## Protein composition of healthy human left ventricular myocardium from donor hearts (rows 1–314 of 3775)

Left ventricular heart muscle was taken from human organ-donor hearts that had no cardiovascular disease and were not used for transplantation for non-medical reasons. These hearts serve as the healthy reference in a study of valve disease. The tissue was lysed whole and its proteins measured by label-free mass spectrometry.

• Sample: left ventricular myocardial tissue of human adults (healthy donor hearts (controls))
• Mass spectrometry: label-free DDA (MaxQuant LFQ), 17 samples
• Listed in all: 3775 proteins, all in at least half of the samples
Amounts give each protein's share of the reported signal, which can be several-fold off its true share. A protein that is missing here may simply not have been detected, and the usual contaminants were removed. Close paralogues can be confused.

Myosin-7 (MYH7): 140000 ppm; Titin (TTN): 79000 ppm; Actin, alpha cardiac muscle 1 (ACTC1): 38000 ppm; ATP synthase F(1) complex subunit beta, mitochondrial (ATP5F1B): 22000 ppm; Alpha-actinin-2 (ACTN2): 19000 ppm; Myosin light chain 3 (MYL3): 16000 ppm; Myosin-binding protein C, cardiac-type (MYBPC3): 16000 ppm; Desmin (DES): 14000 ppm; Myosin regulatory light chain 2, ventricular/cardiac muscle isoform (MYL2): 14000 ppm; ATP synthase F(1) complex subunit alpha, mitochondrial (ATP5F1A): 13000 ppm; Filamin-C (FLNC): 11000 ppm; Creatine kinase M-type (CKM): 10000 ppm; ADP/ATP translocase 1 (SLC25A4): 9400 ppm; Aconitate hydratase, mitochondrial (ACO2): 9200 ppm; Tropomyosin alpha-1 chain (TPM1): 8600 ppm; Glyceraldehyde-3-phosphate dehydrogenase (GAPDH): 7800 ppm; Myoglobin (MB): 7200 ppm; Isocitrate dehydrogenase [NADP], mitochondrial (IDH2): 7000 ppm; Alpha-crystallin B chain (CRYAB): 6900 ppm; Creatine kinase S-type, mitochondrial (CKMT2): 6700 ppm; Troponin T, cardiac muscle (TNNT2): 6400 ppm; Fatty acid-binding protein, heart (FABP3): 5900 ppm.
Myomesin-2 (MYOM2): 5700 ppm; Trifunctional enzyme subunit alpha, mitochondrial (HADHA): 5200 ppm; Citrate synthase, mitochondrial (CS): 5100 ppm; NAD(P) transhydrogenase, mitochondrial (NNT): 5000 ppm; Collagen alpha-3(VI) chain (COL6A3): 4900 ppm; Cytochrome b-c1 complex subunit 2, mitochondrial (UQCRC2): 4800 ppm; Malate dehydrogenase, mitochondrial (MDH2): 4700 ppm; L-lactate dehydrogenase B chain (LDHB): 4600 ppm; Aspartate aminotransferase, mitochondrial (GOT2): 4600 ppm; LIM domain-binding protein 3 (LDB3): 4500 ppm; Very long-chain specific acyl-CoA dehydrogenase, mitochondrial (ACADVL): 4500 ppm; Myomesin-1 (MYOM1): 4300 ppm; Troponin I, cardiac muscle (TNNI3): 4200 ppm; Acetyl-CoA acetyltransferase, mitochondrial (ACAT1): 4100 ppm; Aspartate aminotransferase, cytoplasmic (GOT1): 4000 ppm; Hydroxyacyl-coenzyme A dehydrogenase, mitochondrial (HADH): 3800 ppm; Heat shock protein beta-1 (HSPB1): 3700 ppm; Malate dehydrogenase, cytoplasmic (MDH1): 3200 ppm; Troponin C, slow skeletal and cardiac muscles (TNNC1): 3200 ppm; Sarcoplasmic/endoplasmic reticulum calcium ATPase 2 (ATP2A2): 3100 ppm; Fructose-bisphosphate aldolase A (ALDOA): 3000 ppm; 2-oxoglutarate dehydrogenase complex component E1 (OGDH): 3000 ppm.
NADH-ubiquinone oxidoreductase 75 kDa subunit, mitochondrial (NDUFS1): 2900 ppm; Protein S100-A1 (S100A1): 2900 ppm; Heat shock cognate 71 kDa protein (HSPA8): 2800 ppm; Pyruvate kinase PKM (PKM): 2800 ppm; Trifunctional enzyme subunit beta, mitochondrial (HADHB): 2800 ppm; Vinculin (VCL): 2800 ppm; Elongation factor 1-alpha 2 (EEF1A2): 2800 ppm; Calsequestrin-2 (CASQ2): 2800 ppm; ATP synthase peripheral stalk subunit OSCP, mitochondrial (ATP5PO): 2700 ppm; Phosphoglycerate kinase 1 (PGK1): 2600 ppm; Cytochrome b-c1 complex subunit 1, mitochondrial (UQCRC1): 2600 ppm; Solute carrier family 25 member 3 (SLC25A3): 2500 ppm; Plectin (PLEC): 2500 ppm; Spectrin alpha chain, non-erythrocytic 1 (SPTAN1): 2500 ppm; Glucose-6-phosphate isomerase (GPI): 2500 ppm; Hemoglobin subunit beta (HBB): 2500 ppm; ATP synthase peripheral stalk subunit d, mitochondrial (ATP5PD): 2400 ppm; Tubulin beta-4B chain (TUBB4B): 2400 ppm; Electron transfer flavoprotein subunit alpha, mitochondrial (ETFA): 2400 ppm; 2,4-dienoyl-CoA reductase [(3E)-enoyl-CoA-producing], mitochondrial (DECR1): 2300 ppm; Non-selective voltage-gated ion channel VDAC1 (VDAC1): 2300 ppm; Cytochrome c oxidase subunit 2 (MT-CO2): 2300 ppm.
Myozenin-2 (MYOZ2): 2300 ppm; Fumarate hydratase, mitochondrial (FH): 2200 ppm; Desmoplakin (DSP): 2200 ppm; Glycogen phosphorylase, brain form (PYGB): 2200 ppm; Neuroblast differentiation-associated protein AHNAK (AHNAK): 2100 ppm; Heat shock 70 kDa protein 1B (HSPA1B/HSPA1A): 2100 ppm; Pyruvate dehydrogenase E1 component subunit beta, mitochondrial (PDHB): 2100 ppm; Triosephosphate isomerase (TPI1): 2100 ppm; 60 kDa heat shock protein, mitochondrial (HSPD1): 2100 ppm; Myomesin-3 (MYOM3): 2000 ppm; PDZ and LIM domain protein 5 (PDLIM5): 2000 ppm; Hemoglobin subunit alpha (HBA1): 2000 ppm; Myosin light chain 5 (MYL5): 2000 ppm; Basement membrane-specific heparan sulfate proteoglycan core protein (HSPG2): 2000 ppm; Xin actin-binding repeat-containing protein 1 (XIRP1): 2000 ppm; Medium-chain specific acyl-CoA dehydrogenase, mitochondrial (ACADM): 1900 ppm; Vimentin (VIM): 1900 ppm; Histone H2AX (H2AX/H2AC1): 1900 ppm; Cytochrome c oxidase subunit 5A, mitochondrial (COX5A): 1900 ppm; Phosphoglycerate mutase 2 (PGAM2): 1900 ppm; Tropomyosin 4 (TPM4): 1900 ppm; ATP synthase F(1) complex subunit gamma, mitochondrial (ATP5F1C): 1900 ppm.
ATP synthase peripheral stalk subunit b, mitochondrial (ATP5PB): 1900 ppm; Nebulette (NEBL): 1900 ppm; Myosin-1 (MYH1): 1800 ppm; Spectrin beta chain, non-erythrocytic 1 (SPTBN1): 1800 ppm; 3-ketoacyl-CoA thiolase, mitochondrial (ACAA2): 1800 ppm; Succinate dehydrogenase [ubiquinone] flavoprotein subunit, mitochondrial (SDHA): 1800 ppm; Tubulin alpha-1C chain (TUBA1C): 1800 ppm; Succinyl-CoA:3-ketoacid coenzyme A transferase 1, mitochondrial (OXCT1): 1800 ppm; Dystrophin (DMD): 1800 ppm; Sarcalumenin (SRL): 1700 ppm; ATP-dependent 6-phosphofructokinase, muscle type (PFKM): 1700 ppm; Cytochrome c oxidase subunit 4 isoform 1, mitochondrial (COX4I1): 1700 ppm; Beta-enolase (ENO3): 1700 ppm; Laminin subunit alpha-2 (LAMA2): 1700 ppm; Dihydrolipoyl dehydrogenase, mitochondrial (DLD): 1700 ppm; Adenylate kinase isoenzyme 1 (AK1): 1700 ppm; Non-selective voltage-gated ion channel VDAC2 (VDAC2): 1700 ppm; NADH dehydrogenase [ubiquinone] 1 alpha subcomplex subunit 9, mitochondrial (NDUFA9): 1600 ppm; Creatine kinase B-type (CKB): 1600 ppm; MICOS complex subunit MIC60 (IMMT): 1600 ppm; Sorbin and SH3 domain-containing protein 2 (SORBS2): 1600 ppm; Alpha-1-antitrypsin (SERPINA1): 1600 ppm.
Collagen alpha-1(VI) chain (COL6A1): 1600 ppm; NADH dehydrogenase [ubiquinone] iron-sulfur protein 3, mitochondrial (NDUFS3): 1500 ppm; Heat shock protein HSP 90-beta (HSP90AB1): 1500 ppm; Cytochrome c (CYCS): 1500 ppm; Electrogenic aspartate/glutamate antiporter SLC25A12, mitochondrial (SLC25A12): 1500 ppm; Superoxide dismutase [Mn], mitochondrial (SOD2): 1500 ppm; Alpha-enolase (ENO1): 1400 ppm; Histone H4 (H4C1): 1400 ppm; Long-chain-fatty-acid--CoA ligase 1 (ACSL1): 1400 ppm; Myosin-6 (MYH6): 1400 ppm; Aldehyde dehydrogenase, mitochondrial (ALDH2): 1400 ppm; Pyruvate dehydrogenase E1 component subunit alpha, somatic form, mitochondrial (PDHA1): 1400 ppm; Stress-70 protein, mitochondrial (HSPA9): 1400 ppm; Actin, cytoplasmic 2 (ACTG1): 1300 ppm; NADH dehydrogenase [ubiquinone] iron-sulfur protein 2, mitochondrial (NDUFS2): 1300 ppm; Cytoplasmic dynein 1 heavy chain 1 (DYNC1H1): 1300 ppm; NADH dehydrogenase [ubiquinone] 1 alpha subcomplex subunit 10, mitochondrial (NDUFA10): 1300 ppm; Cathepsin D (CTSD): 1300 ppm; Histone H2B type 1-C/E/F/G/I (H2BC4/H2BC12L/H2BC12/…): 1300 ppm; Prelamin-A/C (LMNA): 1300 ppm; Immunoglobulin heavy constant gamma 1 (IGHG1): 1300 ppm; Elongation factor Tu, mitochondrial (TUFM): 1300 ppm.
Peroxiredoxin-2 (PRDX2): 1300 ppm; Dihydrolipoyllysine-residue acetyltransferase component of pyruvate dehydrogenase complex, mitochondrial (DLAT): 1200 ppm; Delta(3,5)-Delta(2,4)-dienoyl-CoA isomerase, mitochondrial (ECH1): 1200 ppm; Annexin A6 (ANXA6): 1200 ppm; Dihydrolipoyllysine-residue succinyltransferase component of 2-oxoglutarate dehydrogenase complex, mitochondrial (DLST): 1200 ppm; NADH dehydrogenase [ubiquinone] flavoprotein 1, mitochondrial (NDUFV1): 1200 ppm; Peroxiredoxin-6 (PRDX6): 1200 ppm; Annexin A2 (ANXA2/ANXA2P2): 1200 ppm; Myosin-9 (MYH9): 1200 ppm; Electron transfer flavoprotein subunit beta (ETFB): 1200 ppm; Laminin subunit gamma-1 (LAMC1): 1200 ppm; Thioredoxin-dependent peroxide reductase, mitochondrial (PRDX3): 1200 ppm; Apoptosis-inducing factor 1, mitochondrial (AIFM1): 1200 ppm; Mitochondrial 2-oxoglutarate/malate carrier protein (SLC25A11): 1200 ppm; Hexokinase-1 (HK1): 1100 ppm; Ryanodine receptor 2 (RYR2): 1100 ppm; Cytochrome b-c1 complex subunit Rieske, mitochondrial (UQCRFS1): 1100 ppm; Gelsolin (GSN): 1100 ppm; Myosin-3 (MYH3): 1100 ppm; Serotransferrin (TF): 1000 ppm; Amine oxidase [flavin-containing] B (MAOB): 1000 ppm; Phosphoglucomutase-1 (PGM1): 1000 ppm.
Laminin subunit beta-2 (LAMB2): 1000 ppm; Cytochrome c oxidase subunit 5B, mitochondrial (COX5B): 1000 ppm; Histone H2A type 2-C (H2AC20/H2AC18): 1000 ppm; Succinate--CoA ligase [ADP-forming] subunit beta, mitochondrial (SUCLA2): 1000 ppm; NADH dehydrogenase [ubiquinone] 1 alpha subcomplex subunit 5 (NDUFA5): 990 ppm; Phosphatidylethanolamine-binding protein 1 (PEBP1): 980 ppm; Hydroxysteroid dehydrogenase-like protein 2 (HSDL2): 970 ppm; Tropomyosin beta chain (TPM2): 950 ppm; Heat shock protein beta-7 (HSPB7): 940 ppm; Glutamine amidotransferase-like class 1 domain-containing protein 3, mitochondrial (GATD3): 940 ppm; Plakophilin-2 (PKP2): 940 ppm; Peroxiredoxin-5, mitochondrial (PRDX5): 930 ppm; Succinate dehydrogenase [ubiquinone] iron-sulfur subunit, mitochondrial (SDHB): 930 ppm; Protein-glutamine gamma-glutamyltransferase 2 (TGM2): 930 ppm; Peptidyl-prolyl cis-trans isomerase A (PPIA): 930 ppm; Succinate--CoA ligase [GDP-forming] subunit beta, mitochondrial (SUCLG2): 920 ppm; 14-3-3 protein epsilon (YWHAE): 920 ppm; ATP synthase F(0) complex subunit g, mitochondrial (ATP5MG): 900 ppm; Transitional endoplasmic reticulum ATPase (VCP): 900 ppm; Elongation factor 2 (EEF2): 890 ppm; Cytochrome c1, heme protein, mitochondrial (CYC1): 880 ppm; Ubiquitin-ribosomal protein eS31 fusion protein (RPS27A): 880 ppm.
Isocitrate dehydrogenase [NAD] subunit alpha, mitochondrial (IDH3A): 870 ppm; Tropomyosin alpha-3 chain (TPM3): 870 ppm; Prohibitin-2 (PHB2): 850 ppm; Electron transfer flavoprotein-ubiquinone oxidoreductase, mitochondrial (ETFDH): 850 ppm; Enoyl-CoA hydratase, mitochondrial (ECHS1): 840 ppm; Collagen alpha-2(VI) chain (COL6A2): 840 ppm; Endoplasmic reticulum chaperone BiP (HSPA5): 840 ppm; Actin, alpha skeletal muscle (ACTA1): 840 ppm; Clathrin heavy chain 1 (CLTC): 830 ppm; Cysteine and glycine-rich protein 3 (CSRP3): 830 ppm; Ketimine reductase mu-crystallin (CRYM): 830 ppm; Obscurin (OBSCN): 830 ppm; Prohibitin 1 (PHB1): 810 ppm; Cytochrome b-c1 complex subunit 7 (UQCRB): 800 ppm; Heat shock protein beta-6 (HSPB6): 800 ppm; Apolipoprotein A-I (APOA1): 790 ppm; Pentatricopeptide repeat-containing protein 1, mitochondrial (PTCD1): 780 ppm; NADH-cytochrome b5 reductase 3 (CYB5R3): 780 ppm; Leucine-rich PPR motif-containing protein, mitochondrial (LRPPRC): 770 ppm; Nebulin-related-anchoring protein (NRAP): 770 ppm; NADH dehydrogenase [ubiquinone] 1 alpha subcomplex subunit 13 (NDUFA13): 760 ppm; Talin-1 (TLN1): 750 ppm.
Filamin-A (FLNA): 740 ppm; Acyl-coenzyme A thioesterase 1 (ACOT1): 730 ppm; Carnitine O-palmitoyltransferase 1, muscle isoform (CPT1B): 730 ppm; Non-selective voltage-gated ion channel VDAC3 (VDAC3): 730 ppm; Succinate--CoA ligase [ADP/GDP-forming] subunit alpha, mitochondrial (SUCLG1): 720 ppm; Myosin light chain 4 (MYL4): 720 ppm; Junction plakoglobin (JUP): 710 ppm; Annexin A5 (ANXA5): 710 ppm; Four and a half LIM domains protein 1 (FHL1): 710 ppm; Synaptopodin 2-like protein (SYNPO2L): 700 ppm; Cytochrome c oxidase subunit 7A1, mitochondrial (COX7A1): 690 ppm; Histone H2A type 1-D (H2AC7/H2AC14/H2AC12/…): 680 ppm; Phosphoglucomutase-like protein 5 (PGM5): 680 ppm; NADH dehydrogenase [ubiquinone] flavoprotein 2, mitochondrial (NDUFV2): 680 ppm; Complement C3 (C3): 670 ppm; Parkinson disease protein 7 (PARK7): 670 ppm; Cadherin-2 (CDH2): 650 ppm; L-lactate dehydrogenase A chain (LDHA): 650 ppm; Histone H3.3 (H3-3A): 650 ppm; UTP--glucose-1-phosphate uridylyltransferase (UGP2): 640 ppm; Endoplasmin (HSP90B1): 630 ppm; Fructose-bisphosphate aldolase C (ALDOC): 630 ppm.
Alpha-actinin-4 (ACTN4): 630 ppm; Heat shock protein HSP 90-alpha (HSP90AA1): 620 ppm; Glycogen phosphorylase, muscle form (PYGM): 620 ppm; Lumican (LUM): 610 ppm; Glycogen debranching enzyme (AGL): 610 ppm; Protein NipSnap homolog 2 (NIPSNAP2): 610 ppm; Tropomodulin-1 (TMOD1): 610 ppm; Microtubule-associated protein (MAP4): 600 ppm; Nidogen-2 (NID2): 600 ppm; EH domain-containing protein 2 (EHD2): 600 ppm; NADH-cytochrome b5 reductase 1 (CYB5R1): 590 ppm; Calnexin (CANX): 590 ppm; ATP synthase F(1) complex subunit delta, mitochondrial (ATP5F1D): 580 ppm; Glutathione S-transferase P (GSTP1): 580 ppm; Dynamin-like GTPase OPA1, mitochondrial (OPA1): 580 ppm; Cadherin-13 (CDH13): 570 ppm; Glycogen [starch] synthase, muscle (GYS1): 570 ppm; Caveolin-1 (CAV1): 570 ppm; Lon protease homolog, mitochondrial (LONP1): 560 ppm; Rab GDP dissociation inhibitor beta (GDI2): 550 ppm; 3-hydroxyisobutyrate dehydrogenase, mitochondrial (HIBADH): 550 ppm; NADH dehydrogenase [ubiquinone] 1 alpha subcomplex subunit 12 (NDUFA12): 550 ppm.
Complement component 1 Q subcomponent-binding protein, mitochondrial (C1QBP): 550 ppm; GTP:AMP phosphotransferase AK3, mitochondrial (AK3): 540 ppm; Glutamate dehydrogenase 1, mitochondrial (GLUD1): 540 ppm; Sorbin and SH3 domain-containing protein 1 (SORBS1): 530 ppm; Acetyl-coenzyme A synthetase 2-like, mitochondrial (ACSS1): 530 ppm; Serine/threonine-protein phosphatase 2A 65 kDa regulatory subunit A alpha isoform (PPP2R1A): 530 ppm; Xin actin-binding repeat-containing protein 2 (XIRP2): 530 ppm; Cofilin-2 (CFL2): 530 ppm; D-glutamate cyclase, mitochondrial (DGLUCY): 520 ppm; Acid ceramidase (ASAH1): 520 ppm; Protein disulfide-isomerase (P4HB): 520 ppm; Caveolae-associated protein 1 (CAVIN1): 520 ppm; Enoyl-CoA delta isomerase 1, mitochondrial (ECI1): 510 ppm; Cysteine-rich protein 2 (CRIP2): 510 ppm; Cytochrome c oxidase subunit NDUFA4 (NDUFA4): 510 ppm; Cytochrome c oxidase subunit 6C (COX6C): 510 ppm; Alpha-actinin-1 (ACTN1): 510 ppm; Galectin-1 (LGALS1): 510 ppm; Synemin (SYNM): 500 ppm; Acyl-CoA-binding protein (DBI): 500 ppm; Laminin subunit beta-1 (LAMB1): 500 ppm; Isocitrate dehydrogenase [NAD] subunit beta, mitochondrial (IDH3B): 500 ppm.
NADH dehydrogenase [ubiquinone] 1 beta subcomplex subunit 10 (NDUFB10): 500 ppm; Fibronectin (FN1): 490 ppm; Four and a half LIM domains protein 2 (FHL2): 480 ppm; NADH dehydrogenase [ubiquinone] iron-sulfur protein 4, mitochondrial (NDUFS4): 480 ppm; Pyruvate dehydrogenase protein X component, mitochondrial (PDHX): 470 ppm; ATP synthase F(0) complex subunit k, mitochondrial (ATP5MK): 460 ppm; Methylmalonate-semialdehyde/malonate-semialdehyde dehydrogenase [acylating], mitochondrial (ALDH6A1): 460 ppm; NADH dehydrogenase [ubiquinone] 1 beta subcomplex subunit 4 (NDUFB4): 460 ppm; PDZ and LIM domain protein 1 (PDLIM1): 460 ppm; Short-chain specific acyl-CoA dehydrogenase, mitochondrial (ACADS): 460 ppm; Catenin alpha-1 (CTNNA1): 450 ppm; ATP-dependent 6-phosphofructokinase, platelet type (PFKP): 450 ppm; Histone-lysine N-methyltransferase SMYD1 (SMYD1): 450 ppm; Actin-binding LIM protein 1 (ABLIM1): 450 ppm; NADH dehydrogenase [ubiquinone] 1 beta subcomplex subunit 9 (NDUFB9): 450 ppm; ATP synthase peripheral stalk subunit F6, mitochondrial (ATP5PF): 450 ppm; Moesin (MSN): 450 ppm; NADH dehydrogenase [ubiquinone] 1 alpha subcomplex subunit 8 (NDUFA8): 450 ppm; Talin-2 (TLN2): 440 ppm; Histone H1.2 (H1-2): 440 ppm; Superoxide dismutase [Cu-Zn] (SOD1): 440 ppm; CDGSH iron-sulfur domain-containing protein 1 (CISD1): 430 ppm.
3-hydroxyacyl-CoA dehydrogenase type-2 (HSD17B10): 430 ppm; Mimecan (OGN): 420 ppm; Dihydropyrimidinase-related protein 2 (DPYSL2): 420 ppm; ADP-ribosylhydrolase like 1 (ADPRHL1): 420 ppm; Methylcrotonoyl-CoA carboxylase beta chain, mitochondrial (MCCC2): 420 ppm; Nidogen-1 (NID1): 410 ppm; Protein disulfide-isomerase A3 (PDIA3): 410 ppm; Aldo-keto reductase family 1 member B1 (AKR1B1): 410 ppm; Adenylate kinase 2, mitochondrial (AK2): 410 ppm; Enoyl-CoA delta isomerase 2 (ECI2): 400 ppm; Cytoplasmic aconitate hydratase (ACO1): 400 ppm; D-beta-hydroxybutyrate dehydrogenase, mitochondrial (BDH1): 400 ppm; Puromycin-sensitive aminopeptidase (NPEPPS): 400 ppm; Adenylate kinase 4, mitochondrial (AK4): 400 ppm; NADH dehydrogenase [ubiquinone] iron-sulfur protein 8, mitochondrial (NDUFS8): 390 ppm; Peroxiredoxin-1 (PRDX1): 390 ppm; Sorting and assembly machinery component 50 homolog (SAMM50): 380 ppm; Tripeptidyl-peptidase 1 (TPP1): 380 ppm; Ubiquitin-like modifier-activating enzyme 1 (UBA1): 380 ppm; Glutathione S-transferase 3, mitochondrial (MGST3): 380 ppm; Ubiquinone biosynthesis protein COQ9, mitochondrial (COQ9): 380 ppm; Sodium/potassium-transporting ATPase subunit alpha-2 (ATP1A2): 380 ppm.
Catenin alpha-3 (CTNNA3): 380 ppm; Carnitine O-acetyltransferase (CRAT): 370 ppm; Dysferlin (DYSF): 370 ppm; Acyl-coenzyme A thioesterase 9, mitochondrial (ACOT9): 370 ppm; Lipoamide acyltransferase component of branched-chain alpha-keto acid dehydrogenase complex, mitochondrial (DBT): 360 ppm; Decorin (DCN): 360 ppm.

Sarcomeric proteins lead the list: beta-myosin heavy chain (MYH7), titin, cardiac actin, alpha-actinin-2 and the ventricular myosin light chains. Energy-metabolism enzymes such as ATP synthase subunits, aconitase and creatine kinase follow closely, as expected for an oxidative, contracting muscle. The percentages are shares of the total measured protein signal, not absolute amounts. Albumin ranks high because the myocardium is heavily perfused and holds blood.